# Urine proteome of men with T1-stage bladder cancer sampled over follow-up

Mid-stream urine was collected repeatedly from male patients with T1-stage (lamina propria-invasive, non-muscle-invasive) bladder cancer, at various follow-up time points. Cell debris was removed by low-speed centrifugation, and the soluble urinary proteins were concentrated by ultrafiltration, digested and quantified without labels. Urine proteins come both from filtered plasma and from the kidney and urinary tract lining, so the profile mixes blood-borne and locally secreted proteins.

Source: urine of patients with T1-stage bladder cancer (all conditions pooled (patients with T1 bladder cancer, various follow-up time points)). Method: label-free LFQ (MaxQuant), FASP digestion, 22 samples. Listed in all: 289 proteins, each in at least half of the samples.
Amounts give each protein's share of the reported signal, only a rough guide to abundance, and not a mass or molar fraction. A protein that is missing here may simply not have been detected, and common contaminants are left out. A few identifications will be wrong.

* ALB Albumin: 18%
* IGKC Immunoglobulin kappa constant: 8.5%
* AMBP Protein AMBP: 6%
* PTGDS Prostaglandin-H2 D-isomerase: 3.7%
* IGLC3/IGLC2/IGLC6 Immunoglobulin lambda constant 3: 3.6%, found in 21 of 22
* ORM1 Alpha-1-acid glycoprotein 1: 3.2%
* CD59 CD59 glycoprotein: 2.7%
* IGHG1 Immunoglobulin heavy constant gamma 1: 2.6%
* TF Serotransferrin: 2.5%
* IGHG3 Immunoglobulin heavy constant gamma 3: 2%
* AZGP1 Zinc-alpha-2-glycoprotein: 1.9%
* IGHA1 Immunoglobulin heavy constant alpha 1: 1.6%
* SERPINA1 Serpin family A member 1: 1.3%
* IGHG2 Immunoglobulin heavy constant gamma 2: 1.2%
* HP Haptoglobin: 1.2%
* KNG1 Kininogen-1: 1.2%
* APOA1 Apolipoprotein A-I: 1%
* UMOD Uromodulin: 1%
* APOD Apolipoprotein D: 1%
* ORM2 Alpha-1-acid glycoprotein 2: 0.96%
* PSAP Prosaposin: 0.95%
* RNASE1 Ribonuclease pancreatic: 0.94%
* IGKV3-20 Immunoglobulin kappa variable 3-20: 0.91%
* ITIH4 Inter-alpha-trypsin inhibitor heavy chain H4: 0.83%
* WFDC2 WAP four-disulfide core domain protein 2: 0.77%
* HPX Hemopexin: 0.68%
* IGLL5/IGLC1 Immunoglobulin lambda-like polypeptide 5: 0.64%
* IGKV1-33/IGKV1D-33 Immunoglobulin kappa variable 1-33: 0.57%
* F2 Prothrombin: 0.55%
* GC Vitamin D-binding protein: 0.55%
* SECTM1 Secreted and transmembrane protein 1: 0.5%
* B2M Beta-2-microglobulin: 0.48%
* AHSG Alpha-2-HS-glycoprotein: 0.47%
* YIPF3 Protein YIPF3: 0.47%, found in 20 of 22
* A1BG Alpha-1B-glycoprotein: 0.45%
* CD44 CD44 antigen: 0.44%
* HSPG2 Basement membrane-specific heparan sulfate proteoglycan core protein: 0.41%
* GM2A Ganglioside GM2 activator: 0.41%
* LRG1 Leucine-rich alpha-2-glycoprotein: 0.41%
* SH3BGRL3 SH3 domain-binding glutamic acid-rich-like protein 3: 0.4%
* IGHA2 Immunoglobulin heavy constant alpha 2: 0.4%
* TFF2 Trefoil factor 2: 0.39%
* PIK3IP1 Phosphoinositide-3-kinase-interacting protein 1: 0.38%
* SLURP1 Secreted Ly-6/uPAR-related protein 1: 0.38%
* SPP1 Osteopontin: 0.38%
* SERPINA3 Alpha-1-antichymotrypsin: 0.34%
* FGB Fibrinogen beta chain: 0.34%
* RNASE2 Non-secretory ribonuclease: 0.34%
* A2M Alpha-2-macroglobulin: 0.34%
* GSN Gelsolin: 0.33%
* APOH Beta-2-glycoprotein 1: 0.32%
* GRN Progranulin: 0.32%
* HBB Hemoglobin subunit beta: 0.32%, found in 21 of 22
* IGHV3OR16-9 Immunoglobulin heavy variable 3/OR16-9 (non-functional): 0.31%, found in 18 of 22
* SHISA5 Protein shisa-5: 0.29%
* FGG Fibrinogen gamma chain: 0.29%
* CP Ceruloplasmin: 0.29%
* LMAN2 Vesicular integral-membrane protein VIP36: 0.28%
* IGKV2-28/IGKV2D-28 Immunoglobulin kappa variable 2-28: 0.28%, found in 14 of 22
* HMCN1 Hemicentin-1: 0.28%, found in 20 of 22
* APOA2 Apolipoprotein A-II: 0.28%
* CFB Complement factor B: 0.28%
* FGA Fibrinogen alpha chain: 0.27%
* IGHG4 Immunoglobulin heavy constant gamma 4: 0.27%, found in 21 of 22
* MASP2 Mannan-binding lectin serine protease 2: 0.27%, found in 20 of 22
* RBP4 Retinol-binding protein 4: 0.26%
* PGA5/PGA3/PGA4 Pepsin A-5: 0.26%, found in 13 of 22
* PIGR Polymeric immunoglobulin receptor: 0.26%
* HBA1 Hemoglobin subunit alpha: 0.25%, found in 21 of 22
* VTN Vitronectin: 0.24%
* REG1A Lithostathine-1-alpha: 0.22%
* LGALS3BP Galectin-3-binding protein: 0.22%
* CD14 Monocyte differentiation antigen CD14: 0.21%
* C3 Complement C3: 0.2%
* SULF2 Extracellular sulfatase Sulf-2: 0.2%, found in 17 of 22
* SERPING1 Plasma protease C1 inhibitor: 0.2%
* PGLYRP1 Peptidoglycan recognition protein 1: 0.19%
* CLU Clusterin: 0.18%
* IGFBP7 Insulin-like growth factor-binding protein 7: 0.18%
* VASN Vasorin: 0.16%
* SCGB1A1 Uteroglobin: 0.15%, found in 21 of 22
* TFF1 Trefoil factor 1: 0.14%, found in 20 of 22
* IGHV3-72 Immunoglobulin heavy variable 3-72: 0.14%, found in 16 of 22
* IGKV3-15/IGKV3D-7 Immunoglobulin kappa variable 3-15: 0.14%, found in 11 of 22
* CDH13 Cadherin-13: 0.14%, found in 20 of 22
* JCHAIN Immunoglobulin J chain: 0.14%
* ACTB Actin, cytoplasmic 1: 0.14%
* CDH1 Cadherin-1: 0.14%
* EFEMP1 EGF-containing fibulin-like extracellular matrix protein 1: 0.14%
* TTR Transthyretin: 0.14%
* IGHM Immunoglobulin heavy constant mu: 0.14%
* LTF Lactotransferrin: 0.13%
* FN1 Fibronectin: 0.13%
* PLG Plasminogen: 0.13%
* PROCR Endothelial protein C receptor: 0.12%, found in 21 of 22
* VMO1 Vitelline membrane outer layer protein 1 homolog: 0.11%, found in 21 of 22
* LAIR1 Leukocyte-associated immunoglobulin-like receptor 1: 0.11%, found in 21 of 22
* PI16 Peptidase inhibitor 16: 0.11%, found in 21 of 22
* CD55 Complement decay-accelerating factor: 0.11%, found in 20 of 22
* SERPINA6 Corticosteroid-binding globulin: 0.1%
* IGHV3-7 Immunoglobulin heavy variable 3-7: 0.1%, found in 12 of 22
* SERPINC1 Antithrombin-III: 0.1%
* IGHV4-38-2/IGHV4-30-4/IGHV4-61/… Immunoglobulin heavy variable 4-38-2: 0.1%, found in 15 of 22
* QPCT Glutaminyl-peptide cyclotransferase: 0.099%
* IGKV3-11/IGKV3D-11 Immunoglobulin kappa variable 3-11: 0.098%
* PGLYRP2 N-acetylmuramoyl-L-alanine amidase: 0.097%
* LCN2 Neutrophil gelatinase-associated lipocalin: 0.097%, found in 21 of 22
* DNASE1 Deoxyribonuclease-1: 0.096%, found in 21 of 22
* AFM Afamin: 0.095%
* APOA4 Apolipoprotein A-IV: 0.093%
* AMY2A Pancreatic alpha-amylase: 0.09%, found in 14 of 22
* KLK1 Kallikrein-1: 0.09%, found in 18 of 22
* LTBP2 Latent-transforming growth factor beta-binding protein 2: 0.084%, found in 20 of 22
* CST3 Cystatin-C: 0.084%
* ITIH2 Inter-alpha-trypsin inhibitor heavy chain H2: 0.083%
* EGF Pro-epidermal growth factor: 0.082%
* NID1 Nidogen-1: 0.082%
* S100A9 Protein S100-A9: 0.081%, found in 21 of 22
* LYVE1 Lymphatic vessel endothelial hyaluronic acid receptor 1: 0.08%
* HAVCR2 Hepatitis A virus cellular receptor 2: 0.078%, found in 17 of 22
* AMY2B Alpha-amylase 2B: 0.078%, found in 13 of 22
* FBN1 Fibrillin-1: 0.077%
* ACP3 Prostatic acid phosphatase: 0.077%
* GAA Lysosomal alpha-glucosidase: 0.076%
* LYNX1/SLURP2 Ly-6/neurotoxin-like protein 1: 0.076%, found in 14 of 22
* IGKV4-1 Immunoglobulin kappa variable 4-1: 0.075%, found in 18 of 22
* AGT Angiotensinogen: 0.073%
* CD27 CD27 antigen: 0.073%, found in 12 of 22
* C4B Complement C4-B: 0.071%, found in 18 of 22
* VCAM1 Vascular cell adhesion protein 1: 0.069%
* IGLV1-47/IGLV1-44 Immunoglobulin lambda variable 1-47: 0.068%, found in 20 of 22
* PSCA Prostate stem cell antigen: 0.067%, found in 18 of 22
* CD300LG CMRF35-like molecule 9: 0.067%, found in 20 of 22
* KLK3 Prostate-specific antigen: 0.066%, found in 17 of 22
* ENDOD1 Endonuclease domain-containing 1 protein: 0.065%
* CTSB Cathepsin B: 0.063%, found in 21 of 22
* COL6A1 Collagen alpha-1(VI) chain: 0.062%, found in 20 of 22
* PGLS 6-phosphogluconolactonase: 0.061%, found in 21 of 22
* CTSD Cathepsin D: 0.061%
* FBLN1 Fibulin-1: 0.06%
* HRG Histidine-rich glycoprotein: 0.059%
* CFI Complement factor I: 0.058%
* SERPINA7 Thyroxine-binding globulin: 0.058%
* SERPINA5 Plasma serine protease inhibitor: 0.057%
* CPN2 Carboxypeptidase N subunit 2: 0.056%
* CST6 Cystatin-M: 0.054%, found in 21 of 22
* CTSC Dipeptidyl peptidase 1: 0.054%
* PEBP1 Phosphatidylethanolamine-binding protein 1: 0.053%, found in 21 of 22
* AGRN Agrin: 0.052%, found in 20 of 22
* CADM4 Cell adhesion molecule 4: 0.052%, found in 21 of 22
* CD248 Endosialin: 0.051%, found in 21 of 22
* IGHV5-51 Immunoglobulin heavy variable 5-51: 0.051%
* FOLR1 Folate receptor alpha: 0.051%, found in 20 of 22
* TNFRSF14 Tumor necrosis factor receptor superfamily member 14: 0.05%, found in 19 of 22
* CCN3 CCN family member 3: 0.05%, found in 21 of 22
* C9 Complement component C9: 0.048%
* AXL Tyrosine-protein kinase receptor UFO: 0.047%, found in 21 of 22
* LUM Lumican: 0.047%, found in 19 of 22
* CFH Complement factor H: 0.047%
* GNS N-acetylglucosamine-6-sulfatase: 0.046%, found in 21 of 22
* CLEC3B Tetranectin: 0.046%, found in 20 of 22
* TPP1 Tripeptidyl-peptidase 1: 0.046%, found in 19 of 22
* CUBN Cubilin: 0.045%
* CTBS Di-N-acetylchitobiase: 0.045%, found in 20 of 22
* ANPEP Aminopeptidase N: 0.044%
* S100A6 Protein S100-A6: 0.044%, found in 13 of 22
* CCN5 CCN family member 5: 0.044%, found in 21 of 22
* ACVR1B Activin receptor type-1B: 0.043%, found in 16 of 22
* LYZ Lysozyme C: 0.042%, found in 18 of 22
* PRSS8 Prostasin: 0.042%, found in 16 of 22
* NAGLU Alpha-N-acetylglucosaminidase: 0.042%
* COL6A3 Collagen alpha-3(VI) chain: 0.042%, found in 21 of 22
* AMY1A/AMY1C/AMY1B Alpha-amylase 1A: 0.041%, found in 16 of 22
* SPINK1 Serine protease inhibitor Kazal-type 1: 0.041%, found in 18 of 22
* ITIH1 Inter-alpha-trypsin inhibitor heavy chain H1: 0.041%, found in 21 of 22
* CFHR1 Complement factor H-related protein 1: 0.039%, found in 19 of 22
* PCOLCE Procollagen C-endopeptidase enhancer 1: 0.039%, found in 18 of 22
* APOE Apolipoprotein E: 0.039%, found in 20 of 22
* CSF1 Macrophage colony-stimulating factor 1: 0.038%, found in 19 of 22
* DSC2 Desmocollin-2: 0.038%, found in 19 of 22
* H4C1 Histone H4: 0.037%, found in 20 of 22
* ASAH1 Acid ceramidase: 0.037%, found in 21 of 22
* CTSZ Cathepsin Z: 0.037%, found in 17 of 22
* CD7 T-cell antigen CD7: 0.037%, found in 14 of 22
* GDF15 Growth/differentiation factor 15: 0.036%, found in 20 of 22
* PROZ Vitamin K-dependent protein Z: 0.036%, found in 21 of 22
* PFN1 Profilin-1: 0.036%, found in 20 of 22
* NGFR Tumor necrosis factor receptor superfamily member 16: 0.035%, found in 18 of 22
* SIRPA/SIRPB1 Tyrosine-protein phosphatase non-receptor type substrate 1: 0.035%, found in 19 of 22
* NUTF2 Nuclear transport factor 2: 0.035%, found in 15 of 22
* THBS1 Thrombospondin-1: 0.035%, found in 17 of 22
* NPC2 NPC intracellular cholesterol transporter 2: 0.034%
* APOB Apolipoprotein B-100: 0.034%
* NEGR1 Neuronal growth regulator 1: 0.034%, found in 20 of 22
* ROBO4 Roundabout homolog 4: 0.033%, found in 18 of 22
* BTN2A2/BTN2A1 Butyrophilin subfamily 2 member A2: 0.032%, found in 11 of 22
* OLFM4 Olfactomedin-4: 0.032%, found in 21 of 22
* GLB1 Beta-galactosidase: 0.032%, found in 20 of 22
* CTSA Lysosomal protective protein: 0.032%, found in 19 of 22
* CD300A CMRF35-like molecule 8: 0.031%, found in 16 of 22
* LRP2 Low-density lipoprotein receptor-related protein 2: 0.031%
* OSCAR Osteoclast-associated immunoglobulin-like receptor: 0.031%, found in 15 of 22
* ENO1 Alpha-enolase: 0.03%, found in 17 of 22
* NAPSA Napsin-A: 0.03%, found in 14 of 22
* C4BPA C4b-binding protein alpha chain: 0.029%, found in 20 of 22
* GPX3 Glutathione peroxidase 3: 0.029%, found in 17 of 22
* ARSA Arylsulfatase A: 0.029%, found in 19 of 22
* C7 Complement component C7: 0.029%
* SERPINF1 Pigment epithelium-derived factor: 0.028%
* DPT Dermatopontin: 0.028%, found in 12 of 22
* GAPDH Glyceraldehyde-3-phosphate dehydrogenase: 0.028%, found in 18 of 22
* S100P Protein S100-P: 0.026%, found in 15 of 22
* ALDOA Fructose-bisphosphate aldolase A: 0.026%
* QSOX1 Sulfhydryl oxidase 1: 0.026%, found in 20 of 22
* ATRN Attractin: 0.026%, found in 16 of 22
* GP6 Platelet glycoprotein VI: 0.026%, found in 15 of 22
* BTD Biotinidase: 0.025%, found in 18 of 22
* LAMP2 Lysosome-associated membrane glycoprotein 2: 0.024%, found in 11 of 22
* C1RL Complement C1r subcomponent-like protein: 0.024%, found in 15 of 22
* MGAM Maltase-glucoamylase: 0.023%, found in 21 of 22
* H2BC18/H2BC11/H2BC17/… Histone H2B type 2-F: 0.023%, found in 13 of 22
* IFI30 Gamma-interferon-inducible lysosomal thiol reductase: 0.023%, found in 12 of 22
* COL18A1 Collagen alpha-1(XVIII) chain: 0.022%, found in 11 of 22
* TNC Tenascin: 0.022%, found in 18 of 22
* FBLN2 Fibulin-2: 0.021%, found in 13 of 22
* A0A2R8Y4Z1: 0.021%, found in 17 of 22
* CA1 Carbonic anhydrase 1: 0.021%, found in 17 of 22
* C1R Complement C1r subcomponent: 0.021%, found in 14 of 22
* CPE Carboxypeptidase E: 0.019%, found in 16 of 22
* C1S Complement C1s subcomponent: 0.019%, found in 16 of 22
* GGH Gamma-glutamyl hydrolase: 0.019%, found in 15 of 22
* S100A11 Protein S100-A11: 0.019%, found in 16 of 22
* TNXB Tenascin-X: 0.019%, found in 15 of 22
* ESAM Endothelial cell-selective adhesion molecule: 0.018%, found in 20 of 22
* TPI1 Triosephosphate isomerase: 0.018%, found in 21 of 22
* ANGPTL2 Angiopoietin-related protein 2: 0.018%, found in 12 of 22
* MUC1 Mucin-1: 0.018%, found in 12 of 22
* ICOSLG ICOS ligand: 0.018%, found in 12 of 22
* TWSG1 Twisted gastrulation protein homolog 1: 0.018%, found in 13 of 22
* CRISP3 Cysteine-rich secretory protein 3: 0.017%, found in 17 of 22
* MMP9 Matrix metalloproteinase-9: 0.017%, found in 17 of 22
* IGLV1-40 Immunoglobulin lambda variable 1-40: 0.017%, found in 13 of 22
* GSTP1 Glutathione S-transferase P: 0.017%, found in 15 of 22
* FCGBP IgGFc-binding protein: 0.016%, found in 14 of 22
* LCP1 Plastin-2: 0.016%, found in 15 of 22
* CPM Carboxypeptidase M: 0.015%, found in 13 of 22
* IGKV1-27/IGKV1-8/IGKV1-9 Immunoglobulin kappa variable 1-27: 0.015%, found in 13 of 22
* ENPEP Glutamyl aminopeptidase: 0.015%, found in 19 of 22
* CD5L CD5 antigen-like: 0.015%, found in 15 of 22
* LCAT Phosphatidylcholine-sterol acyltransferase: 0.015%, found in 21 of 22
* IGLV3-19 Immunoglobulin lambda variable 3-19: 0.014%, found in 11 of 22
* RNASET2 Ribonuclease T2: 0.014%, found in 15 of 22
* FABP5/FABP5P3 Fatty acid-binding protein 5: 0.014%, found in 12 of 22
* PKM Pyruvate kinase PKM: 0.014%, found in 16 of 22
* CADM1 Cell adhesion molecule 1: 0.014%, found in 13 of 22
* SERPIND1 Heparin cofactor 2: 0.013%, found in 14 of 22
* SIAE Sialate O-acetylesterase: 0.013%, found in 14 of 22
* ANXA1 Annexin A1: 0.013%, found in 12 of 22
* CNTFR Ciliary neurotrophic factor receptor subunit alpha: 0.013%, found in 12 of 22
* CDH2 Cadherin-2: 0.013%, found in 13 of 22
* YWHAZ 14-3-3 protein zeta/delta: 0.013%, found in 13 of 22
* PAPPA2 Pappalysin-2: 0.013%, found in 19 of 22
* COMP Cartilage oligomeric matrix protein: 0.013%, found in 14 of 22
* NECTIN2 Nectin-2: 0.013%, found in 11 of 22
* SDCBP Syntenin-1: 0.012%, found in 12 of 22
* TSPAN1 Tetraspanin-1: 0.012%, found in 14 of 22
* CDH11 Cadherin-11: 0.011%, found in 12 of 22
* IGFBP2 Insulin-like growth factor-binding protein 2: 0.011%, found in 12 of 22
* MXRA8 Matrix remodeling-associated protein 8: 0.011%, found in 11 of 22
* SERPINF2 Alpha-2-antiplasmin: 0.01%, found in 13 of 22
* PON1 Serum paraoxonase/arylesterase 1: 0.01%, found in 12 of 22
* PLAU Urokinase-type plasminogen activator: 0.0098%, found in 11 of 22
* PPIA/PPIAL4F/PPIAL4C/… Peptidyl-prolyl cis-trans isomerase A: 0.0097%, found in 11 of 22
* DPP7 Dipeptidyl peptidase 2: 0.0096%, found in 12 of 22
* IGFBP3 Insulin-like growth factor-binding protein 3: 0.0096%, found in 12 of 22
* HEXA Beta-hexosaminidase subunit alpha: 0.0095%, found in 14 of 22
* MPO Myeloperoxidase: 0.0092%, found in 12 of 22
* C8A Complement component C8 alpha chain: 0.0091%, found in 15 of 22
* OPCML Opioid-binding protein/cell adhesion molecule: 0.0091%, found in 12 of 22
* COL12A1 Collagen alpha-1(XII) chain: 0.009%, found in 11 of 22
* DPEP1 Dipeptidase 1: 0.009%, found in 11 of 22
* C6 Complement component C6: 0.0081%, found in 15 of 22
* CTSL Procathepsin L: 0.008%, found in 12 of 22
* F12 Coagulation factor XII: 0.0076%, found in 11 of 22
* SUSD2 Sushi domain-containing protein 2: 0.0069%, found in 11 of 22
* EIF6 Eukaryotic translation initiation factor 6: 0.0069%, found in 11 of 22
* CDHR2 Cadherin-related family member 2: 0.0064%, found in 12 of 22
* PROS1 Vitamin K-dependent protein S: 0.0049%, found in 11 of 22
* F11R Junctional adhesion molecule A: 0.0039%, found in 11 of 22

Values are percentage shares of the total signal, pooled across patients and time points. Albumin and immunoglobulin chains lead, with protein AMBP, transferrin, alpha-1-acid glycoproteins, haptoglobin and alpha-1-antitrypsin reflecting plasma proteins that pass into the urine, a pattern that is increased in many urological diseases. Proteins made along the urinary tract also rank high, including prostaglandin-H2 D-isomerase, CD59, zinc-alpha-2-glycoprotein and uromodulin. Prostatic acid phosphatase is detected at a low level, as expected in urine from a man.